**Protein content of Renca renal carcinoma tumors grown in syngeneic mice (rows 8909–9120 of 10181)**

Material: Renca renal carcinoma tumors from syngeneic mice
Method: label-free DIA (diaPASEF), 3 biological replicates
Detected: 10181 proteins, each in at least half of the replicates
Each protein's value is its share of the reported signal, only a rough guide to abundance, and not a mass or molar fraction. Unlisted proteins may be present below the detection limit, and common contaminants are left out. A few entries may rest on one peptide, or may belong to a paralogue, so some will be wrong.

| rank | symbol | name | share (ppm) | seen in |
| --- | --- | --- | --- | --- |
| 8909 | Tspan15 | Tetraspanin-15 | 1.8 | 3/3 |
| 8910 | Fbxo31 | F-box only protein 31 | 1.8 | 3/3 |
| 8911 | Cd101 | Immunoglobulin superfamily member 2 | 1.8 | 3/3 |
| 8912 | Gli3 | Transcriptional activator GLI3 | 1.8 | 2/3 |
| 8913 | Dffb | DNA fragmentation factor subunit beta | 1.8 | 3/3 |
| 8914 | Map3k15 | Mitogen-activated protein kinase kinase kinase 15 | 1.8 | 2/3 |
| 8915 | Amn1 | Protein AMN1 homolog | 1.8 | 3/3 |
| 8916 | Tstd2 | Thiosulfate sulfurtransferase/rhodanese-like domain-containing protein 2 | 1.8 | 3/3 |
| 8917 | Mindy4 | Probable ubiquitin carboxyl-terminal hydrolase MINDY-4 | 1.8 | 3/3 |
| 8918 | Cd248 | Endosialin | 1.8 | 3/3 |
| 8919 | Ppm1k | Protein phosphatase Mn(2+)-dependent 1K | 1.8 | 2/3 |
| 8920 | Mgst2 | Microsomal glutathione S-transferase 2 | 1.8 | 2/3 |
| 8921 | Gbgt1 | Globoside alpha-1,3-N-acetylgalactosaminyltransferase 1 | 1.8 | 3/3 |
| 8922 | Tbc1d2b | TBC1 domain family member 2B | 1.8 | 3/3 |
| 8923 | Ska1 | SKA complex subunit 1 | 1.8 | 3/3 |
| 8924 | Map4k1 | Mitogen-activated protein kinase kinase kinase kinase 1 | 1.8 | 3/3 |
| 8925 | Il2rg | Cytokine receptor common subunit gamma | 1.8 | 3/3 |
| 8926 | Cln3 | Battenin | 1.8 | 3/3 |
| 8927 | Gpc6 | Glypican-6 | 1.8 | 3/3 |
| 8928 | Sh3tc2 | SH3 domain and tetratricopeptide repeat-containing protein 2 | 1.8 | 3/3 |
| 8929 | Gja1 | Gap junction alpha-1 protein | 1.8 | 3/3 |
| 8930 | Kif20b | Kinesin-like protein KIF20B | 1.8 | 3/3 |
| 8931 | Fbxl19 | F-box/LRR-repeat protein 19 | 1.8 | 3/3 |
| 8932 | Rassf7 | Ras association domain-containing protein 7 | 1.8 | 3/3 |
| 8933 | Swt1 | Transcriptional protein SWT1 | 1.7 | 3/3 |
| 8934 | Ppm1d | Protein phosphatase 1D | 1.7 | 3/3 |
| 8935 | Arsk | Arylsulfatase K | 1.7 | 3/3 |
| 8936 | Uba52 | Ubiquitin-ribosomal protein eL40 fusion protein | 1.7 | 3/3 |
| 8937 | Atg10 | Ubiquitin-like-conjugating enzyme ATG10 | 1.7 | 3/3 |
| 8938 | Sirt1 | NAD-dependent protein deacetylase sirtuin-1 | 1.7 | 3/3 |
| 8939 | Kiaa1671 | Uncharacterized protein KIAA1671 | 1.7 | 3/3 |
| 8940 | Tmem248 | Transmembrane protein 248 | 1.7 | 3/3 |
| 8941 | Sema7a | Semaphorin-7A | 1.7 | 3/3 |
| 8942 | Itgb1bp1 | Integrin beta-1-binding protein 1 | 1.7 | 3/3 |
| 8943 | Mob3b | MOB kinase activator 3B | 1.7 | 3/3 |
| 8944 | Nckap5l | Nck-associated protein 5-like | 1.7 | 3/3 |
| 8945 | Setd5 | Histone-lysine N-methyltransferase SETD5 | 1.7 | 3/3 |
| 8946 | Adamts2 | A disintegrin and metalloproteinase with thrombospondin motifs 2 | 1.7 | 3/3 |
| 8947 | Parp8 | Protein mono-ADP-ribosyltransferase PARP8 | 1.7 | 3/3 |
| 8948 | Cnih1 | Protein cornichon homolog 1 | 1.7 | 3/3 |
| 8949 | Zfp90 | Zinc finger protein 90 | 1.7 | 3/3 |
| 8950 | Sntb1 | Beta-1-syntrophin | 1.7 | 3/3 |
| 8951 | Ptgs2 | Prostaglandin G/H synthase 2 | 1.7 | 3/3 |
| 8952 | Map3k11 | Mitogen-activated protein kinase kinase kinase 11 | 1.7 | 3/3 |
| 8953 | Pex39 | Peroxisomal biogenesis factor 39 | 1.7 | 3/3 |
| 8954 | Cntrl | Centriolin | 1.7 | 3/3 |
| 8955 | Hdac4 | Histone deacetylase 4 | 1.7 | 3/3 |
| 8956 | Bdkrb2 | B2 bradykinin receptor | 1.7 | 3/3 |
| 8957 | Fmnl3 | Formin-like protein 3 | 1.7 | 3/3 |
| 8958 | Rnf168 | E3 ubiquitin-protein ligase RNF168 | 1.7 | 3/3 |
| 8959 | Rnf6 | E3 ubiquitin-protein ligase RNF6 | 1.7 | 3/3 |
| 8960 | Zfp26 | Zinc finger protein 26 | 1.7 | 3/3 |
| 8961 | Rundc3a | RUN domain-containing protein 3A | 1.7 | 3/3 |
| 8962 | Pcgf5 | Polycomb group RING finger protein 5 | 1.7 | 3/3 |
| 8963 | Spp2 | Secreted phosphoprotein 24 | 1.7 | 3/3 |
| 8964 | Slc5a7 | High affinity choline transporter 1 | 1.7 | 3/3 |
| 8965 | Naa80 | N-alpha-acetyltransferase 80 | 1.7 | 3/3 |
| 8966 | Gng11 | Guanine nucleotide-binding protein G(I)/G(S)/G(O) subunit gamma-11 | 1.7 | 3/3 |
| 8967 | Thsd4 | Thrombospondin type-1 domain-containing protein 4 | 1.7 | 3/3 |
| 8968 | Jcad | Junctional cadherin 5-associated protein | 1.7 | 3/3 |
| 8969 | Sgo1 | Shugoshin 1 | 1.7 | 3/3 |
| 8970 | Znf768 | Zinc finger protein 768 | 1.7 | 3/3 |
| 8971 | Acan | Aggrecan core protein | 1.7 | 3/3 |
| 8972 | Tifab | TRAF-interacting protein with FHA domain-containing protein B | 1.7 | 3/3 |
| 8973 | Ecm2 | Extracellular matrix protein 2 | 1.7 | 3/3 |
| 8974 | Stk17b | Serine/threonine-protein kinase 17B | 1.7 | 3/3 |
| 8975 | Maf1 | Repressor of RNA polymerase III transcription MAF1 homolog | 1.7 | 3/3 |
| 8976 | Prg4 | Proteoglycan 4 | 1.7 | 3/3 |
| 8977 | Mks1 | Tectonic-like complex member MKS1 | 1.7 | 3/3 |
| 8978 | Mrpl52 | Large ribosomal subunit protein mL52 | 1.7 | 3/3 |
| 8979 | Itpripl2 | Inositol 1,4,5-trisphosphate receptor-interacting protein-like 2 | 1.7 | 3/3 |
| 8980 | Kctd6 | BTB/POZ domain-containing protein KCTD6 | 1.7 | 3/3 |
| 8981 | Sat2 | Thialysine N-epsilon-acetyltransferase | 1.7 | 2/3 |
| 8982 | Rap1gap | Rap1 GTPase-activating protein 1 | 1.7 | 2/3 |
| 8983 | Spred2 | Sprouty-related, EVH1 domain-containing protein 2 | 1.7 | 3/3 |
| 8984 | Znf496 | Zinc finger protein 496 | 1.7 | 3/3 |
| 8985 | Pde4d | 3',5'-cyclic-AMP phosphodiesterase 4D | 1.7 | 3/3 |
| 8986 | Map2k5 | Dual specificity mitogen-activated protein kinase kinase 5 | 1.7 | 3/3 |
| 8987 | Gtf3a | Transcription factor IIIA | 1.7 | 3/3 |
| 8988 | Prx | Periaxin | 1.7 | 3/3 |
| 8989 | Atxn7l3 | Ataxin-7-like protein 3 | 1.7 | 3/3 |
| 8990 | Mmd | Monocyte to macrophage differentiation factor | 1.7 | 3/3 |
| 8991 | Ppp1r35 | Protein phosphatase 1 regulatory subunit 35 | 1.7 | 2/3 |
| 8992 | Slc67a1 | Solute carrier family 22 member 18 | 1.7 | 3/3 |
| 8993 | Slc27a3 | Long-chain fatty acid transport protein 3 | 1.7 | 3/3 |
| 8994 | Mfsd9 | Major facilitator superfamily domain-containing protein 9 | 1.7 | 3/3 |
| 8995 | Spsb2 | SPRY domain-containing SOCS box protein 2 | 1.7 | 3/3 |
| 8996 | Ccl6 | C-C motif chemokine 6 | 1.7 | 3/3 |
| 8997 | Rmnd5b | E3 ubiquitin-protein transferase RMND5B | 1.7 | 3/3 |
| 8998 | Zswim6 | Zinc finger SWIM domain-containing protein 6 | 1.7 | 3/3 |
| 8999 | Dgcr2 | Integral membrane protein DGCR2/IDD | 1.7 | 3/3 |
| 9000 | Edrf1 | Erythroid differentiation-related factor 1 | 1.6 | 3/3 |
| 9001 | Znhit1 | Zinc finger HIT domain-containing protein 1 | 1.6 | 3/3 |
| 9002 | Cklf | Chemokine-like factor | 1.6 | 3/3 |
| 9003 | Derpc | Decreased expression in renal and prostate cancer protein | 1.6 | 3/3 |
| 9004 | Gen1 | Flap endonuclease GEN homolog 1 | 1.6 | 3/3 |
| 9005 | Mertk | Tyrosine-protein kinase Mer | 1.6 | 3/3 |
| 9006 | Nav3 | Neuron navigator 3 | 1.6 | 3/3 |
| 9007 | P4ha3 | Prolyl 4-hydroxylase subunit alpha-3 | 1.6 | 3/3 |
| 9008 | Ginm1 | Glycoprotein integral membrane protein 1 | 1.6 | 3/3 |
| 9009 | Fhip2b | FHF complex subunit HOOK-interacting protein 2B | 1.6 | 3/3 |
| 9010 | Phf21a | PHD finger protein 21A | 1.6 | 3/3 |
| 9011 | Pdgfb | Platelet-derived growth factor subunit B | 1.6 | 3/3 |
| 9012 | Dnajb9 | DnaJ homolog subfamily B member 9 | 1.6 | 3/3 |
| 9013 | Ppm1e | Protein phosphatase 1E | 1.6 | 3/3 |
| 9014 | Ccndbp1 | Cyclin-D1-binding protein 1 | 1.6 | 2/3 |
| 9015 | Mtnap1 | Mitochondrial nucleoid-associated protein 1 | 1.6 | 3/3 |
| 9016 | Gjb3 | Gap junction beta-3 protein | 1.6 | 3/3 |
| 9017 | Fyb1 | FYN-binding protein 1 | 1.6 | 3/3 |
| 9018 | Grk3 | G protein-coupled receptor kinase 3 | 1.6 | 3/3 |
| 9019 | Psen2 | Presenilin-2 | 1.6 | 3/3 |
| 9020 | Irak1 | Interleukin-1 receptor-associated kinase 1 | 1.6 | 3/3 |
| 9021 | Kif18b | Kinesin-like protein KIF18B | 1.6 | 3/3 |
| 9022 | Usp43 | Ubiquitin carboxyl-terminal hydrolase 43 | 1.6 | 3/3 |
| 9023 | Klf3 | Krueppel-like factor 3 | 1.6 | 3/3 |
| 9024 | Cgas | Cyclic GMP-AMP synthase | 1.6 | 3/3 |
| 9025 | Zscan26 | Zinc finger and SCAN domain-containing protein 26 | 1.6 | 3/3 |
| 9026 | Pja2 | E3 ubiquitin-protein ligase Praja-2 | 1.6 | 3/3 |
| 9027 | Zbtb14 | Zinc finger and BTB domain-containing protein 14 | 1.6 | 3/3 |
| 9028 | Nsd1 | Histone-lysine N-methyltransferase, H3 lysine-36 specific | 1.6 | 3/3 |
| 9029 | Mcf2l | Guanine nucleotide exchange factor DBS | 1.6 | 3/3 |
| 9030 | Prr12 | Proline-rich protein 12 | 1.6 | 3/3 |
| 9031 | Gse1 | Genetic suppressor element 1 | 1.6 | 3/3 |
| 9032 | Zfyve21 | Zinc finger FYVE domain-containing protein 21 | 1.6 | 3/3 |
| 9033 | Sass6 | Spindle assembly abnormal protein 6 homolog | 1.6 | 3/3 |
| 9034 | Lrrcc1 | Leucine-rich repeat and coiled-coil domain-containing protein 1 | 1.6 | 3/3 |
| 9035 | Slit3 | Slit homolog 3 protein | 1.6 | 3/3 |
| 9036 | Parm1 | Prostate androgen-regulated mucin-like protein 1 homolog | 1.6 | 3/3 |
| 9037 | Smpdl3a | Cyclic GMP-AMP phosphodiesterase SMPDL3A | 1.6 | 3/3 |
| 9038 | Polr3g | DNA-directed RNA polymerase III subunit RPC7 | 1.6 | 3/3 |
| 9039 | Rad9a | Cell cycle checkpoint control protein RAD9A | 1.6 | 3/3 |
| 9040 | Macir | Macrophage immunometabolism regulator | 1.6 | 3/3 |
| 9041 | Cables2 | CDK5 and ABL1 enzyme substrate 2 | 1.6 | 3/3 |
| 9042 | Kbtbd8 | Kelch repeat and BTB domain-containing protein 8 | 1.6 | 3/3 |
| 9043 | Swsap1 | ATPase SWSAP1 | 1.6 | 3/3 |
| 9044 | Cstf2t | Cleavage stimulation factor subunit 2 tau variant | 1.6 | 3/3 |
| 9045 | Elapor2 | Endosome/lysosome-associated apoptosis and autophagy regulator family member 2 | 1.6 | 3/3 |
| 9046 | Ndor1 | NADPH-dependent diflavin oxidoreductase 1 | 1.6 | 3/3 |
| 9047 | Fbh1 | F-box DNA helicase 1 | 1.6 | 3/3 |
| 9048 | Gon4l | GON-4-like protein | 1.6 | 3/3 |
| 9049 | Lpar1 | Lysophosphatidic acid receptor 1 | 1.6 | 3/3 |
| 9050 | Phkg2 | Phosphorylase b kinase gamma catalytic chain, liver/testis isoform | 1.6 | 3/3 |
| 9051 | Cd302 | CD302 antigen | 1.6 | 3/3 |
| 9052 | Il1r2 | Interleukin-1 receptor type 2 | 1.6 | 3/3 |
| 9053 | Pomt1 | Protein O-mannosyl-transferase 1 | 1.6 | 3/3 |
| 9054 | Mvb12b | Multivesicular body subunit 12B | 1.6 | 3/3 |
| 9055 | Aig1 | Androgen-induced gene 1 protein | 1.6 | 3/3 |
| 9056 | Fhl5 | Four and a half LIM domains protein 5 | 1.6 | 3/3 |
| 9057 | Gucy1a1 | Guanylate cyclase soluble subunit alpha-1 | 1.6 | 3/3 |
| 9058 | Ranbp6 | Ran-binding protein 6 | 1.6 | 3/3 |
| 9059 | Pbx3 | Pre-B-cell leukemia transcription factor 3 | 1.6 | 3/3 |
| 9060 | Prkch | Protein kinase C eta type | 1.6 | 3/3 |
| 9061 | Ltbr | Tumor necrosis factor receptor superfamily member 3 | 1.6 | 3/3 |
| 9062 | Dmwd | Dystrophia myotonica WD repeat-containing protein | 1.6 | 3/3 |
| 9063 | Ermap | Erythroid membrane-associated protein | 1.6 | 2/3 |
| 9064 | Evi2a | Protein EVI2A | 1.6 | 3/3 |
| 9065 | Dus4l | tRNA-dihydrouridine(20a/20b) synthase [NAD(P)+]-like | 1.6 | 3/3 |
| 9066 | Stard10 | START domain-containing protein 10 | 1.6 | 2/3 |
| 9067 | Pear1 | Platelet endothelial aggregation receptor 1 | 1.6 | 3/3 |
| 9068 | Herc6 | E3 ISG15--protein ligase Herc6 | 1.6 | 3/3 |
| 9069 | Fignl1 | Fidgetin-like protein 1 | 1.6 | 3/3 |
| 9070 | Fam120c | Constitutive coactivator of PPAR-gamma-like protein 2 | 1.6 | 3/3 |
| 9071 | Fbxw4 | F-box/WD repeat-containing protein 4 | 1.6 | 3/3 |
| 9072 | Inhbb | Inhibin beta B chain | 1.6 | 2/3 |
| 9073 | Spag5 | Sperm-associated antigen 5 | 1.6 | 3/3 |
| 9074 | Pinx1 | PIN2/TERF1-interacting telomerase inhibitor 1 | 1.6 | 3/3 |
| 9075 | Klhdc3 | Kelch domain-containing protein 3 | 1.6 | 3/3 |
| 9076 | Gnb1l | Guanine nucleotide-binding protein subunit beta-like protein 1 | 1.6 | 3/3 |
| 9077 | Gmeb1 | Glucocorticoid modulatory element-binding protein 1 | 1.6 | 3/3 |
| 9078 | Hbegf | Proheparin-binding EGF-like growth factor | 1.5 | 3/3 |
| 9079 | Ms4a1 | B-lymphocyte antigen CD20 | 1.5 | 2/3 |
| 9080 | Svbp | Small vasohibin-binding protein | 1.5 | 3/3 |
| 9081 | Fancg | Fanconi anemia group G protein homolog | 1.5 | 3/3 |
| 9082 | Phf20 | PHD finger protein 20 | 1.5 | 3/3 |
| 9083 | Nsun7 | Putative methyltransferase NSUN7 | 1.5 | 2/3 |
| 9084 | Helq | Helicase POLQ-like | 1.5 | 3/3 |
| 9085 | Ccdc69 | Coiled-coil domain-containing protein 69 | 1.5 | 3/3 |
| 9086 | Ticam1 | TIR domain-containing adapter molecule 1 | 1.5 | 3/3 |
| 9087 | Resf1 | Retroelement silencing factor 1 | 1.5 | 3/3 |
| 9088 | Cdca7 | Cell division cycle-associated protein 7 | 1.5 | 3/3 |
| 9089 | Npat | Protein NPAT | 1.5 | 3/3 |
| 9090 | Txndc16 | Thioredoxin domain-containing protein 16 | 1.5 | 3/3 |
| 9091 | Ttc3 | E3 ubiquitin-protein ligase TTC3 | 1.5 | 3/3 |
| 9092 | Acod1 | Cis-aconitate decarboxylase | 1.5 | 2/3 |
| 9093 | Ccdc32 | Coiled-coil domain-containing protein 32 | 1.5 | 3/3 |
| 9094 | Slc2a4 | Solute carrier family 2, facilitated glucose transporter member 4 | 1.5 | 2/3 |
| 9095 | Gria4 | Glutamate receptor 4 | 1.5 | 3/3 |
| 9096 | Tmbim1 | Protein lifeguard 3 | 1.5 | 3/3 |
| 9097 | Aldh5a1 | Succinate-semialdehyde dehydrogenase, mitochondrial | 1.5 | 3/3 |
| 9098 | Znf335 | Zinc finger protein 335 | 1.5 | 3/3 |
| 9099 | Cep162 | Centrosomal protein of 162 kDa | 1.5 | 3/3 |
| 9100 | Clca1 | Calcium-activated chloride channel regulator 1 | 1.5 | 3/3 |
| 9101 | Tob1 | Protein Tob1 | 1.5 | 3/3 |
| 9102 | Fam168b | Myelin-associated neurite-outgrowth inhibitor | 1.5 | 3/3 |
| 9103 | Tbccd1 | TBCC domain-containing protein 1 | 1.5 | 3/3 |
| 9104 | Inip | SOSS complex subunit C | 1.5 | 3/3 |
| 9105 | Tcf12 | Transcription factor 12 | 1.5 | 3/3 |
| 9106 | Cxcl16 | C-X-C motif chemokine 16 | 1.5 | 3/3 |
| 9107 | Slc9a7 | Sodium/hydrogen exchanger 7 | 1.5 | 2/3 |
| 9108 | Znf219 | Zinc finger protein 219 | 1.5 | 3/3 |
| 9109 | Snx20 | Sorting nexin-20 | 1.5 | 3/3 |
| 9110 | Pip5k1b | Phosphatidylinositol 4-phosphate 5-kinase type-1 beta | 1.5 | 3/3 |
| 9111 | Setdb2 | Histone-lysine N-methyltransferase SETDB2 | 1.5 | 3/3 |
| 9112 | Tmem94 | Transmembrane protein 94 | 1.5 | 3/3 |
| 9113 | Zmat5 | Zinc finger matrin-type protein 5 | 1.5 | 3/3 |
| 9114 | Nova2 | RNA-binding protein Nova-2 | 1.5 | 3/3 |
| 9115 | Pdss1 | All trans-polyprenyl-diphosphate synthase PDSS1 | 1.5 | 3/3 |
| 9116 | Rassf8 | Ras association domain-containing protein 8 | 1.5 | 3/3 |
| 9117 | Dtx3 | Probable E3 ubiquitin-protein ligase DTX3 | 1.5 | 3/3 |
| 9118 | Zfp62 | Zinc finger protein 62 | 1.5 | 3/3 |
| 9119 | Znf467 | Zinc finger protein 467 | 1.5 | 2/3 |
| 9120 | Sema3a | Semaphorin-3A | 1.5 | 3/3 |